**Pseudomonas aeruginosa PA14_29820, Putative exported protein**

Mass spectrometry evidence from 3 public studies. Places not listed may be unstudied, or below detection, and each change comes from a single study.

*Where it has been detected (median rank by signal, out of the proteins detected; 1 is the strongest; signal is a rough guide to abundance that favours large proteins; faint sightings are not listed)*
cultured cells | rank 1900 of 3400 (2 studies, 1400 to 2400)

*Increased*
24 h carbon starvation (after nitrogen starvation) vs 48 h nitrogen starvation — Pseudomonas aeruginosa UCBPP-PA14 cells in MOPS minimal medium — 1.7x (n=4)

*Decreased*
two trpL leader mutations vs miaA deletion alone — Pseudomonas aeruginosa PA14 cultures — 2x (n=3)